Title: PORA – Protochlorophyllide reductase A, chloroplastic, Arabidopsis thaliana [Q42536]

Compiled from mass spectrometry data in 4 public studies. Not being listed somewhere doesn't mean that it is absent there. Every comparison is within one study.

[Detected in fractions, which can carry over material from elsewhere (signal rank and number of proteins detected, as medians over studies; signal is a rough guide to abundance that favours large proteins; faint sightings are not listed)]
  hypocotyl, cytosol; no. 390 of 1700 (1 study)

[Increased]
  48 h vs 26 h after imbibition [seeds of Arabidopsis thaliana Col-0]: 5.3x (n=3)
  72 h vs 48 h after imbibition [seeds of Arabidopsis thaliana Col-0]: 6.4x (n=3)

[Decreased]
  ciaf1-1 mutant vs wild type Col-0 [leaves of mature rosette of Arabidopsis thaliana]: 1.3x (n=2)
  8 h white light vs 0 h (etiolated) [whole seedlings of Arabidopsis thaliana Col-0 grown 3 days in the dark]: 7.2x (n=3)
  12 h white light vs 0 h (etiolated) [whole seedlings of Arabidopsis thaliana Col-0 grown 3 days in the dark]: 17x (n=3)
  24 h white light vs 0 h (etiolated) [whole seedlings of Arabidopsis thaliana Col-0 grown 3 days in the dark]: 22x (n=3)
  48 h white light vs 0 h (etiolated) [whole seedlings of Arabidopsis thaliana Col-0 grown 3 days in the dark]: 23x (n=3); this study has 2 more such comparisons